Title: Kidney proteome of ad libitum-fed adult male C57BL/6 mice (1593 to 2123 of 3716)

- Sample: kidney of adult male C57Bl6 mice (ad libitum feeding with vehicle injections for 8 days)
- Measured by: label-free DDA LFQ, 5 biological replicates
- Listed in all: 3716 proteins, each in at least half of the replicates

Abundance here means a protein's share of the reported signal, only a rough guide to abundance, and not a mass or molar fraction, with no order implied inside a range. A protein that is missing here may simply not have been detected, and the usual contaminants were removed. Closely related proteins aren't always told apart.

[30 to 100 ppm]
- APOBEC1 complementation factor (A1cf)
- AP2-associated protein kinase 1 (Aak1)
- Abl interactor 1 (Abi1)
- Active breakpoint cluster region-related protein (Abr)
- BRISC complex subunit Abraxas 2 (Abraxas2)
- Golgi resident protein GCP60 (Acbd3)
- Angiotensin-converting enzyme (Ace)
- Acyl-coenzyme A thioesterase 11 (Acot11)
- Low molecular weight phosphotyrosine protein phosphatase (Acp1)
- Acyl-CoA synthetase short-chain family member 3, mitochondrial (Acss3)
- Beta-actin-like protein 2 (Actbl2)
- Actin-related protein 10 (Actr10)
- Acylphosphatase-1 (Acyp1)
- Proteasomal ubiquitin receptor ADRM1 (Adrm1)
- Afamin (Afm)
- Arf-GAP domain and FG repeat-containing protein 1 (Agfg1)
- Protein argonaute-2 (Ago2)
- S-adenosylhomocysteine hydrolase-like protein 1 (Ahcyl1)
- A-kinase anchor protein 1, mitochondrial (Akap1)
- A-kinase anchor protein 12 (Akap12)
- Aldo-keto reductase family 1 member B7 (Akr1b7)
- Aldo-keto reductase family 1 member C18 (Akr1c18)
- Aldehyde dehydrogenase 1A1 (Aldh1a1)
- Fructose-bisphosphate aldolase C (Aldoc)
- Protein AMBP (Ambp)
- Ankyrin-1 (Ank1)
- Methylthioribulose-1-phosphate dehydratase (Apip)
- DCC-interacting protein 13-alpha (Appl1)
- ADP-ribosylation factor 5 (Arf5)
- ADP-ribosylation factor GTPase-activating protein 3 (Arfgap3)
- Brefeldin A-inhibited guanine nucleotide-exchange protein 1 (Arfgef1)
- Arginase-2, mitochondrial (Arg2)
- Rho GTPase-activating protein 17 (Arhgap17)
- Rho GTPase-activating protein 18 (Arhgap18)
- Rho GDP-dissociation inhibitor 2 (Arhgdib)
- Rho guanine nucleotide exchange factor 7 (Arhgef7)
- ADP-ribosylation factor-like protein 3 (Arl3)
- Actin-related protein 2/3 complex subunit 5-like protein (Arpc5l)
- cAMP-regulated phosphoprotein 19 (Arpp19)
- Beta-arrestin-1 (Arrb1)
- Tether containing UBX domain for GLUT4 (Aspscr1)
- Plasma membrane calcium-transporting ATPase 1 (Atp2b1)
- V-type proton ATPase subunit C 2 (Atp6v1c2)
- V-type proton ATPase subunit G 3 (Atp6v1g3)
- Ataxin-2 (Atxn2)
- Ataxin-2-like protein (Atxn2l)
- Large proline-rich protein BAG6 (Bag6)
- Branched-chain alpha-ketoacid dehydrogenase kinase (Bckdk)
- Bcl-2-associated transcription factor 1 (Bclaf1)
- Biglycan (Bgn)
- BH3-interacting domain death agonist (Bid)
- Dual E2 ubiquitin-conjugating enzyme/E3 ubiquitin-protein ligase BIRC6 (Birc6)
- BolA-like protein 1 (Bola1)
- BolA-like protein 2 (Bola2)
- Bromodomain-containing protein 2 (Brd2)
- Barttin (Bsnd)
- Mitotic checkpoint protein BUB3 (Bub3)
- eIF5-mimic protein 2 (Bzw1)
- Complement C4-B (C4b)
- Carbonic anhydrase 12 (Ca12)
- Calmodulin-like protein 4 (Calml4)
- Calcium/calmodulin-dependent protein kinase type II subunit delta (Camk2d)
- Macrophage-capping protein (Capg)
- Calpain-1 catalytic subunit (Capn1)
- Calcium-regulated heat stable protein 1 (Carhsp1)
- Peripheral plasma membrane protein CASK (Cask)
- Chromobox protein homolog 3 (Cbx3)
- Cell cycle and apoptosis regulator protein 2 (Ccar2)
- Coiled-coil domain-containing protein 22 (Ccdc22)
- Coiled-coil domain-containing protein 90B, mitochondrial (Ccdc90b)
- Copper chaperone for superoxide dismutase (Ccs)
- Platelet glycoprotein 4 (Cd36)
- CD81 antigen (Cd81)
- Complement factor D (Cfd)
- Coiled-coil-helix-coiled-coil-helix domain-containing protein 2 (Chchd2)
- Mitochondrial intermembrane space import and assembly protein 40 (Chchd4)
- Chromodomain-helicase-DNA-binding protein 4 (Chd4)
- Cysteine and histidine-rich domain-containing protein 1 (Chordc1)
- Calcineurin B homologous protein 1 (Chp1)
- Creatine kinase B-type (Ckb)
- Calmin (Clmn)
- N-acylneuraminate cytidylyltransferase (Cmas)
- COX assembly mitochondrial protein homolog (Cmc1)
- Cytochrome c oxidase assembly factor 3 homolog, mitochondrial (Coa3)
- Cytochrome c oxidase assembly factor 6 homolog (Coa6)
- Collagen alpha-1(VI) chain (Col6a1)
- Coatomer subunit gamma-2 (Copg2)
- COP9 signalosome complex subunit 3 (Cops3)
- COP9 signalosome complex subunit 5 (Cops5)
- COP9 signalosome complex subunit 7a (Cops7a)
- Coatomer subunit zeta-1 (Copz1)
- Ubiquinone biosynthesis O-methyltransferase, mitochondrial (Coq3)
- Ubiquinone biosynthesis monooxygenase COQ6, mitochondrial (Coq6)
- NADPH-dependent 3-demethoxyubiquinone 3-hydroxylase, mitochondrial (Coq7)
- Coronin-1A (Coro1a)
- Carboxypeptidase M (Cpm)
- Cleavage and polyadenylation specificity factor subunit 7 (Cpsf7)
- Carnitine O-palmitoyltransferase 1, muscle isoform (Cpt1b)
- Rootletin (Crocc)
- Ketimine reductase mu-crystallin (Crym)
- Cullin-1 (Cul1)
- Cullin-3 (Cul3)
- Cullin-5 (Cul5)
- Copper homeostasis protein cutC homolog (Cutc)
- Cytoplasmic FMR1-interacting protein 1 (Cyfip1)
- Sterol 26-hydroxylase, mitochondrial (Cyp27a1)
- Cytochrome P450 2A4 (Cyp2a4)
- Cytochrome P450 2D26 (Cyp2d26)
- Cytochrome P450 2D9 (Cyp2d9)
- Cytochrome P450 4A10 (Cyp4a10)
- Cytochrome P450 7B1 (Cyp7b1)
- Dystroglycan 1 (Dag1)
- DAZ-associated protein 1 (Dazap1)
- Drebrin (Dbn1)
- DDB1- and CUL4-associated factor 8 (Dcaf8)
- Protein DEK (Dek)
- Deoxyribose-phosphate aldolase (Dera)
- Dehydrogenase/reductase SDR family member 11 (Dhrs11)
- Short-chain dehydrogenase/reductase 3 (Dhrs3)
- H/ACA ribonucleoprotein complex subunit DKC1 (Dkc1)
- DmX-like protein 1 (Dmxl1)
- Dynein axonemal heavy chain 17 (Dnah17)
- DnaJ homolog subfamily C member 11 (Dnajc11)
- DnaJ homolog subfamily C member 5 (Dnajc5)
- 5-hydroxymethyl-dUMP N-hydrolase (Dnph1)
- Dipeptidyl peptidase 4 (Dpp4)
- Dipeptidyl peptidase 2 (Dpp7)
- Dihydropyrimidinase (Dpys)
- Dual specificity protein phosphatase 3 (Dusp3)
- Cytoplasmic dynein 1 light intermediate chain 2 (Dync1li2)
- Cytoplasmic dynein 2 heavy chain 1 (Dync2h1)
- Proteasome adapter and scaffold protein ECM29 (Ecpas)
- Evolutionarily conserved signaling intermediate in Toll pathway, mitochondrial (Ecsit)
- Enhancer of mRNA-decapping protein 4 (Edc4)
- Selenocysteine-specific elongation factor (Eefsec)
- EH domain-containing protein 2 (Ehd2)
- Eukaryotic translation initiation factor 3 subunit D (Eif3d)
- Eukaryotic translation initiation factor 3 subunit J-A (Eif3j1/Eif3j2)
- Eukaryotic translation initiation factor 3 subunit K (Eif3k)
- Eukaryotic translation initiation factor 3 subunit M (Eif3m)
- Eukaryotic translation initiation factor 4 gamma 3 (Eif4g3)
- Eukaryotic translation initiation factor 5 (Eif5)
- ELAV-like protein 2 (Elavl2/Elavl4)
- ER membrane protein complex subunit 1 (Emc1)
- ER membrane protein complex subunit 2 (Emc2)
- Endonuclease G, mitochondrial (Endog)
- Band 4.1-like protein 5 (Epb41l5)
- Epithelial cell adhesion molecule (Epcam)
- Epsin-1 (Epn1)
- Epidermal growth factor receptor substrate 15 (Eps15)
- Epidermal growth factor receptor substrate 15-like 1 (Eps15l1)
- RNA-binding protein EWS (Ewsr1)
- Fatty acid-binding protein 5 (Fabp5)
- Protein FAM107B (Fam107b)
- Protein FAM136A (Fam136a)
- Protein FAM210A (Fam210a)
- Protein FAM98B (Fam98b)
- FERM, ARHGEF and pleckstrin domain-containing protein 1 (Farp1)
- rRNA 2'-O-methyltransferase fibrillarin (Fbl)
- Fructose-1,6-bisphosphatase isozyme 2 (Fbp2)
- IgG receptor FcRn large subunit p51 (Fcgrt)
- F-BAR domain only protein 2 (Fcho2)
- Adrenodoxin, mitochondrial (Fdx1)
- Fetuin-B (Fetub)
- Four and a half LIM domains protein 2 (Fhl2)
- FK506-binding protein 15 (Fkbp15)
- FUN14 domain-containing protein 2 (Fundc2)
- Fucose mutarotase (Fuom)
- RNA-binding protein FXR1 (Fxr1)
- Cyclin-G-associated kinase (Gak)
- Beta-1,3-galactosyl-O-glycosyl-glycoprotein beta-1,6-N-acetylglucosaminyltransferase (Gcnt1)
- Guanine deaminase (Gda)
- Glutamine--fructose-6-phosphate aminotransferase [isomerizing] 1 (Gfpt1)
- GDP-L-fucose synthase (Gfus)
- Gamma-glutamylaminecyclotransferase (Ggact)
- Gamma-glutamylcyclotransferase (Ggct)
- Guanine nucleotide-binding protein subunit alpha-11 (Gna11)
- N-acetylglucosamine-6-sulfatase (Gns)
- Golgi-associated PDZ and coiled-coil motif-containing protein (Gopc)
- Golgi reassembly-stacking protein 2 (Gorasp2)
- G-rich sequence factor 1 (Grsf1)
- General transcription factor II-I (Gtf2i)
- Guanylate kinase (Guk1)
- Glycogen [starch] synthase, muscle (Gys1)
- Histone H1.0 (H1-0)
- Histone H1.2 (H1-2)
- H-2 class I histocompatibility antigen, Q10 alpha chain (H2-Q10)
- Holocytochrome c-type synthase (Hccs)
- Host cell factor 1 (Hcfc1)
- Histone deacetylase 1 (Hdac1)
- Protein deacetylase HDAC6 (Hdac6)
- Hepatocyte growth factor-regulated tyrosine kinase substrate (Hgs)
- Porphobilinogen deaminase (Hmbs)
- High mobility group protein B2 (Hmgb2)
- Heterogeneous nuclear ribonucleoprotein U-like protein 1 (Hnrnpul1)
- Protein Hook homolog 3 (Hook3)
- GTPase HRas (Hras)
- Very-long-chain 3-oxoacyl-CoA reductase (Hsd17b12)
- Protein HTATIP2 (Htatip2)
- Serine protease HTRA2, mitochondrial (Htra2)
- Iron-sulfur cluster assembly factor IBA57, mitochondrial (Iba57)
- Immunoglobulin-binding protein 1 (Igbp1)
- Ig gamma-1 chain C region secreted form (Ighg1)
- Immunoglobulin heavy constant gamma 2B (Ighg2b)
- Interleukin enhancer-binding factor 2 (Ilf2)
- Interleukin enhancer-binding factor 3 (Ilf3)
- Inosine-5'-monophosphate dehydrogenase 2 (Impdh2)
- Inhibitor of carbonic anhydrase (Inhca)
- Type II inositol 1,4,5-trisphosphate 5-phosphatase (Inpp5b)
- Importin-7 (Ipo7)
- IST1 homolog (Ist1)
- Inositol-3-phosphate synthase 1 (Isyna1)
- Integrin alpha-1 (Itga1)
- Integrin alpha-6 (Itga6)
- Inter-alpha-trypsin inhibitor heavy chain H2 (Itih2)
- Jupiter microtubule associated homolog 2 (Jpt2)
- Junction plakoglobin (Jup)
- BTB/POZ domain-containing protein KCTD12 (Kctd12)
- Plasma kallikrein (Klkb1)
- Keratin, type I cytoskeletal 19 (Krt19)
- Laminin subunit alpha-5 (Lama5)
- Laminin subunit beta-1 (Lamb1)
- Laminin subunit beta-2 (Lamb2)
- Ragulator complex protein LAMTOR3 (Lamtor3)
- Ragulator complex protein LAMTOR5 (Lamtor5)
- Lysosomal acid lipase/cholesteryl ester hydrolase (Lipa)
- Lon protease homolog 2, peroxisomal (Lonp2)
- Prolow-density lipoprotein receptor-related protein 1 (Lrp1)
- Leucine-rich repeat-containing protein 47 (Lrrc47)
- Putative RNA-binding protein Luc7-like 2 (Luc7l2)
- ADP-ribose glycohydrolase MACROD1 (Macrod1)
- Protein mago nashi homolog (Magoh/Magohb)
- Beta-mannosidase (Manba)
- Amine oxidase [flavin-containing] A (Maoa)
- Dual specificity mitogen-activated protein kinase kinase 1 (Map2k1)
- Mitogen-activated protein kinase 14 (Mapk14)
- Mitogen-activated protein kinase 3 (Mapk3)
- Microtubule-associated protein RP/EB family member 2 (Mapre2)
- Microtubule-associated protein RP/EB family member 3 (Mapre3)
- Malonyl-CoA-acyl carrier protein transacylase, mitochondrial (Mcat)
- Protein MEMO1 (Memo1)
- Methionine aminopeptidase 1 (Metap1)
- Mitochondrial fission factor (Mff)
- MICOS complex subunit Mic10 (Micos10)
- Ubiquitin carboxyl-terminal hydrolase MINDY-1 (Mindy1)
- Large ribosomal subunit protein uL10m (Mrpl10)
- Large ribosomal subunit protein uL23m (Mrpl23)
- Large ribosomal subunit protein mL46 (Mrpl46)
- Small ribosomal subunit protein uS2m (Mrps2)
- Small ribosomal subunit protein mS23 (Mrps23)
- Small ribosomal subunit protein mS26 (Mrps26)
- Small ribosomal subunit protein mS27 (Mrps27)
- Large ribosomal subunit protein mL65 (Mrps30)
- Small ribosomal subunit protein mS31 (Mrps31)
- Small ribosomal subunit protein mS35 (Mrps35)
- Small ribosomal subunit protein uS5m (Mrps5)
- Small ribosomal subunit protein bS6m (Mrps6)
- Small ribosomal subunit protein uS7m (Mrps7)
- Small ribosomal subunit protein uS9m (Mrps9)
- RNA-binding protein Musashi homolog 2 (Msi2)
- Methionine-R-sulfoxide reductase B2, mitochondrial (Msrb2)
- Protein LYRIC (Mtdh)
- Mitochondrial fission regulator 1-like (Mtfr1l)
- 5-formyltetrahydrofolate cyclo-ligase (Mthfs)
- NADH-ubiquinone oxidoreductase chain 1 (Mtnd1)
- Major urinary protein 2 (Mup2)
- Major urinary protein 20 (Mup20)
- Diphosphomevalonate decarboxylase (Mvd)
- c-Myc-binding protein (Mycbp)
- Myeloid-derived growth factor (Mydgf)
- N-alpha-acetyltransferase 15, NatA auxiliary subunit (Naa15)
- Alpha-N-acetylgalactosaminidase (Naga)
- Baculoviral IAP repeat-containing protein 1e (Naip5/Naip7/Naip6/…)
- Nucleosome assembly protein 1-like 1 (Nap1l1)
- Nucleosome assembly protein 1-like 4 (Nap1l4)
- Gamma-soluble NSF attachment protein (Napg)
- Arylamine N-acetyltransferase 2 (Nat2)
- N-acetyltransferase 8 (Nat8)
- N-acetyltransferase family 8 member 3 (Nat8f3/Nat8f7)
- Nck-associated protein 1 (Nckap1)
- BOS complex subunit NCLN (Ncln)
- Protein NDRG2 (Ndrg2)
- Protein NDRG3 (Ndrg3)
- Protein arginine methyltransferase NDUFAF7, mitochondrial (Ndufaf7)
- Ubiquitin-like protein NEDD8 (Nedd8)
- NFU1 iron-sulfur cluster scaffold homolog, mitochondrial (Nfu1)
- Neurolysin, mitochondrial (Nln)
- Nuclear protein localization protein 4 homolog (Nploc4)
- Neuroplastin (Nptn)
- Ribosyldihydronicotinamide dehydrogenase [quinone] (Nqo2)
- Nardilysin (Nrdc)
- 5'(3')-deoxyribonucleotidase, cytosolic type (Nt5c)
- Cytosolic purine 5'-nucleotidase (Nt5c2)
- Cytosolic 5'-nucleotidase 3A (Nt5c3a)
- Nuclear ubiquitous casein and cyclin-dependent kinase substrate 1 (Nucks1)
- Bis(5'-nucleosyl)-tetraphosphatase [asymmetrical] (Nudt2)
- Cleavage and polyadenylation specificity factor subunit 5 (Nudt21)
- Diphosphoinositol polyphosphate phosphohydrolase 2 (Nudt4)
- ADP-sugar pyrophosphatase (Nudt5)
- Mitochondrial coenzyme A diphosphatase NUDT8 (Nudt8)
- Nuclear pore complex protein Nup93 (Nup93)
- Nuclear transport factor 2 (Nutf2)
- UDP-N-acetylglucosamine--peptide N-acetylglucosaminyltransferase 110 kDa subunit (Ogt)
- Optic atrophy 3 protein homolog (Opa3)
- Alpha-1-acid glycoprotein 1 (Orm1)
- Osteoclast-stimulating factor 1 (Ostf1)
- Mitochondrial inner membrane protein OXA1L (Oxa1l)
- Putative monooxygenase p33MONOX (P33monox)
- Palladin (Palld)
- Paralemmin-1 (Palm)
- Protein PALS1 (Pals1)
- Bifunctional 3'-phosphoadenosine 5'-phosphosulfate synthase 1 (Papss1)
- InaD-like protein (Patj)
- Phosphoenolpyruvate carboxykinase [GTP], mitochondrial (Pck2)
- Choline-phosphate cytidylyltransferase A (Pcyt1a)
- 28 kDa heat- and acid-stable phosphoprotein (Pdap1)
- 3',5'-cyclic-AMP phosphodiesterase 4C (Pde4c)
- [Pyruvate dehydrogenase (acetyl-transferring)] kinase isozyme 1, mitochondrial (Pdk1)
- Astrocytic phosphoprotein PEA-15 (Pea15)
- Peroxisomal ATPase PEX6 (Pex6)
- Profilin-2 (Pfn2)
- Phosphopentomutase (Pgm2)
- Glycerol-3-phosphate phosphatase (Pgp)
- Phosphatase and actin regulator 4 (Phactr4)
- Pleckstrin homology-like domain family B member 2 (Phldb2)
- Phosphatidylinositol 4-kinase alpha (Pi4ka)
- Phosphatidylinositol transfer protein alpha isoform (Pitpna)
- Phosphatidylinositol transfer protein beta isoform (Pitpnb)
- Pleckstrin homology domain-containing family A member 6 (Plekha6)
- Phospholipid phosphatase 1 (Plpp1)
- Calcium-independent phospholipase A2-gamma (Pnpla8)
- Protein phosphatase 1B (Ppm1b)
- Protein phosphatase 1H (Ppm1h)
- Serine/threonine-protein phosphatase PP1-beta catalytic subunit (Ppp1cb)
- Protein phosphatase 1 regulatory subunit 1B (Ppp1r1b)
- Protein phosphatase 1 regulatory subunit 21 (Ppp1r21)
- Protein phosphatase 1 regulatory subunit 7 (Ppp1r7)
- Serine/threonine-protein phosphatase 2A 55 kDa regulatory subunit B alpha isoform (Ppp2r2a)
- Serine/threonine-protein phosphatase 6 regulatory subunit 3 (Ppp6r3)
- Palmitoyl-protein thioesterase 1 (Ppt1)
- Prolargin (Prelp)
- 5'-AMP-activated protein kinase subunit gamma-1 (Prkag1)
- cAMP-dependent protein kinase type I-alpha regulatory subunit (Prkar1a)
- Protein arginine N-methyltransferase 1 (Prmt1)
- Ribose-phosphate pyrophosphokinase 1 (Prps1)
- 26S proteasome non-ATPase regulatory subunit 8 (Psmd8)
- Phosphoserine phosphatase (Psph)
- Small ribosomal subunit protein mS39 (Ptcd3)
- Tyrosine-protein phosphatase non-receptor type 23 (Ptpn23)
- Tyrosine-protein phosphatase non-receptor type 6 (Ptpn6)
- Receptor-type tyrosine-protein phosphatase kappa (Ptprk)
- Peroxisomal membrane protein 2 (Pxmp2)
- Pyrroline-5-carboxylate reductase 2 (Pycr2)
- Uncharacterized protein FLJ45252 homolog (Q6PIU9)
- UPF0598 protein C8orf82 homolog (Q8VE95)
- Rab11 family-interacting protein 3 (Rab11fip3)
- Ras-related protein Rab-18 (Rab18)
- Ras-related protein Rab-21 (Rab21)
- Ras-related protein Rab-35 (Rab35)
- Rab-3A-interacting protein (Rab3ip)
- UV excision repair protein RAD23 homolog A (Rad23a)
- Ras-related protein Ral-B (Ralb)
- RNA-binding protein 39 (Rbm39)
- Retinol-binding protein 4 (Rbp4)
- RNA-binding protein with multiple splicing 2 (Rbpms2)
- Regulator of chromosome condensation (Rcc1)
- Retinol dehydrogenase 14 (Rdh14)
- Retinol dehydrogenase 16 (Rdh16)
- Protein RER1 (Rer1)
- All-trans-retinol 13,14-reductase (Retsat)
- E3 ubiquitin-protein ligase RNF181 (Rnf181)
- Reactive oxygen species modulator 1 (Romo1)
- Large ribosomal subunit protein uL13 (Rpl13a)
- Large ribosomal subunit protein eL19 (Rpl19)
- Large ribosomal subunit protein eL21 (Rpl21)
- Large ribosomal subunit protein uL14 (Rpl23)
- Small ribosomal subunit protein eS24 (Rps24)
- Small ribosomal subunit protein eS27 (Rps27)
- Small ribosomal subunit protein eS27-like (Rps27l)
- Ribosomal protein S6 kinase alpha-3 (Rps6ka3)
- Reticulon-3 (Rtn3)
- RUN and FYVE domain-containing protein 1 (Rufy1)
- Protein RUFY3 (Rufy3)
- RuvB-like 2 (Ruvbl2)
- Protein S100-A1 (S100a1)
- Protein S100-A10 (S100a10)
- Protein S100-A13 (S100a13)
- Protein S100-A6 (S100a6)
- SUMO-activating enzyme subunit 1 (Sae1)
- Deoxynucleoside triphosphate triphosphohydrolase SAMHD1 (Samhd1)
- SAP domain-containing ribonucleoprotein (Sarnp)
- Ribosome maturation protein SBDS (Sbds)
- Secretory carrier-associated membrane protein 1 (Scamp1)
- Secretory carrier-associated membrane protein 2 (Scamp2)
- Secretory carrier-associated membrane protein 3 (Scamp3)
- SCY1-like protein 2 (Scyl2)
- Protein transport protein Sec16A (Sec16a)
- SEC23-interacting protein (Sec23ip)
- Protein transport protein Sec61 subunit alpha isoform 1 (Sec61a1)
- Protein transport protein Sec61 subunit beta (Sec61b)
- Protein adenylyltransferase SelO, mitochondrial (Selenoo)
- Selenide, water dikinase 1 (Sephs1)
- Serpin B6 (Serpinb6)
- Alpha-2-antiplasmin (Serpinf2)
- Splicing factor 1 (Sf1)
- Splicing factor 3A subunit 1 (Sf3a1)
- Sideroflexin-5 (Sfxn5)
- Small glutamine-rich tetratricopeptide repeat-containing protein alpha (Sgta)
- Sedoheptulokinase (Shpk)
- Single Ig IL-1-related receptor (Sigirr)
- NAD-dependent protein deacetylase sirtuin-3 (Sirt3)
- NAD-dependent protein deacylase sirtuin-5, mitochondrial (Sirt5)
- Na(+)/dicarboxylate cotransporter 3 (Slc13a3)
- Monocarboxylate transporter 1 (Slc16a1)
- Solute carrier family 22 member 1 (Slc22a1)
- Solute carrier family 22 member 2 (Slc22a2)
- Organic cation/carnitine transporter 2 (Slc22a5/Slc22a21)
- Solute carrier family 22 member 6 (Slc22a6)
- Organic anion transporter 3 (Slc22a8)
- Mitochondrial nicotinamide adenine dinucleotide transporter SLC25A51 (Slc25a51)
- Large neutral amino acids transporter small subunit 4 (Slc43a2)
- Sodium/glucose cotransporter 1 (Slc5a1)
- Sodium-dependent neutral amino acid transporter B(0)AT1 (Slc6a19)
- Large neutral amino acids transporter small subunit 2 (Slc7a8)
- SWI/SNF complex subunit SMARCC2 (Smarcc2)
- Structural maintenance of chromosomes protein 1A (Smc1a)
- WD40 repeat-containing protein SMU1 (Smu1)
- Synaptosomal-associated protein 29 (Snap29)
- Alpha-synuclein (Snca)
- Vacuolar-sorting protein SNF8 (Snf8)
- U1 small nuclear ribonucleoprotein A (Snrpa)
- Small nuclear ribonucleoprotein-associated protein B (Snrpb/Snrpn)
- Small nuclear ribonucleoprotein Sm D3 (Snrpd3)
- Small nuclear ribonucleoprotein F (Snrpf)
- Small nuclear ribonucleoprotein G (Snrpg)
- Sorting nexin-12 (Snx12)
- Vinexin (Sorbs3)
- Mitochondrial inner membrane m-AAA protease component paraplegin (Spg7)
- Signal recognition particle subunit SRP54 (Srp54)
- Serine racemase (Srr)
- Serine/arginine repetitive matrix protein 2 (Srrm2)
- Serine/arginine-rich splicing factor 4 (Srsf4)
- Serine/arginine-rich splicing factor 7 (Srsf7)
- Lupus La protein homolog (Ssb)
- Signal transducer and activator of transcription 3 (Stat3)
- Dolichyl-diphosphooligosaccharide--protein glycosyltransferase subunit STT3A (Stt3a)
- Syntaxin-binding protein 3 (Stxbp3)
- Synergin gamma (Synrg)
- TBC1 domain family member 1 (Tbc1d1)
- TBC1 domain family member 13 (Tbc1d13)
- Tubulin-specific chaperone A (Tbca)
- Tubulin-specific chaperone cofactor E-like protein (Tbcel)
- FAST kinase domain-containing protein 4 (Tbrg4)
- Transcription elongation factor A protein 1 (Tcea1)
- Thimet oligopeptidase (Thop1)
- Mitochondrial import inner membrane translocase subunit Tim8 B (Timm8b)
- Tight junction protein 2 (Tjp2)
- Transmembrane 9 superfamily member 2 (Tm9sf2)
- Transmembrane 9 superfamily member 4 (Tm9sf4)
- Transmembrane emp24 domain-containing protein 9 (Tmed9)
- Transmembrane protein 205 (Tmem205)
- Trimethyllysine dioxygenase, mitochondrial (Tmlhe)
- 182 kDa tankyrase-1-binding protein (Tnks1bp1)
- Transportin-1 (Tnpo1)
- Tensin-2 (Tns2)
- Mitochondrial import receptor subunit TOM22 homolog (Tomm22)
- Tripeptidyl-peptidase 2 (Tpp2)
- Transformer-2 protein homolog beta (Tra2b)
- E3 ubiquitin/ISG15 ligase TRIM25 (Trim25)
- CCA tRNA nucleotidyltransferase 1, mitochondrial (Trnt1)
- Tubulin--tyrosine ligase-like protein 12 (Ttll12)
- Splicing factor U2AF 35 kDa subunit (U2af1/U2af1l4)
- UDP-N-acetylhexosamine pyrophosphorylase (Uap1)
- Ubiquitin-associated protein 2-like (Ubap2l)
- SUMO-conjugating enzyme UBC9 (Ube2i)
- Ubiquitin-conjugating enzyme E2 K (Ube2k)
- Ubiquitin carboxyl-terminal hydrolase isozyme L1 (Uchl1)
- Uridine-cytidine kinase 1 (Uck1)
- E3 UFM1-protein ligase 1 (Ufl1)
- Ubiquitin-fold modifier 1 (Ufm1)
- UDP-glucuronosyltransferase 3A1 (Ugt3a1)
- Uroporphyrinogen decarboxylase (Urod)
- Ubiquitin carboxyl-terminal hydrolase 10 (Usp10)
- Ubiquitin carboxyl-terminal hydrolase 14 (Usp14)
- Ubiquitin carboxyl-terminal hydrolase 24 (Usp24)
- Vesicle-associated membrane protein 3 (Vamp3)
- Vasodilator-stimulated phosphoprotein (Vasp)
- Prefoldin subunit 3 (Vbp1)
- Pantetheinase (Vnn1)
- Intermembrane lipid transfer protein VPS13C (Vps13c)
- Vacuolar protein-sorting-associated protein 25 (Vps25)
- Vacuolar protein sorting-associated protein 26B (Vps26b)
- Vacuolar protein-sorting-associated protein 36 (Vps36)
- Vitronectin (Vtn)
- WASH complex subunit 1 (Washc1)
- WASH complex subunit 2 (Washc2)
- WD repeat and FYVE domain-containing protein 1 (Wdfy1)
- Exportin-7 (Xpo7)
- Tyrosine--tRNA ligase, mitochondrial (Yars2)
- ATP-dependent zinc metalloprotease YME1L1 (Yme1l1)
- YTH domain-containing family protein 3 (Ythdf3)

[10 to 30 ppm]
- BAR/IMD domain-containing adapter protein 2 (Baiap2)
- Carbonic anhydrase 4 (Ca4)
- Cardiomyopathy-associated protein 5 (Cmya5)
- Calponin-1 (Cnn1)
- Dihydropyrimidine dehydrogenase [NADP(+)] (Dpyd)
- Eukaryotic translation initiation factor 1A, X-chromosomal (Eif1ax)
- ER membrane protein complex subunit 8 (Emc8)
- Protein FAM114A2 (Fam114a2)
- Dimethylaniline monooxygenase [N-oxide-forming] 4 (Fmo4)
- GDP-mannose 4,6 dehydratase (Gmds)
- Mannose-1-phosphate guanylyltransferase catalytic subunit beta (Gmppb)
- Ragulator complex protein LAMTOR1 (Lamtor1)
- LanC-like protein 2 (Lancl2)
- LETM1 domain-containing protein 1 (Letmd1)
- Large ribosomal subunit protein mL44 (Mrpl44)
- Iron-sulfur cluster transfer protein NUBPL (Nubpl)
- Oxysterol-binding protein-related protein 8 (Osbpl8)
- Oxysterol-binding protein-related protein 9 (Osbpl9)
- Mitochondrial import inner membrane translocase subunit TIM16 (Pam16)
- Programmed cell death protein 6 (Pdcd6)
- Phytanoyl-CoA dioxygenase domain-containing protein 1 (Phyhd1)
- Protein phosphatase 1G (Ppm1g)
- Protoporphyrinogen oxidase (Ppox)
- Ribonuclease T2-B (Rnaset2b/Rnaset2a)
- Splicing factor 3A subunit 3 (Sf3a3)
- Solute carrier family 25 member 45 (Slc25a45)
- Signal transducing adapter molecule 1 (Stam)
- StAR-related lipid transfer protein 5 (Stard5)
- Transport and Golgi organization 2 homolog (Tango2)
- Transportin-3 (Tnpo3)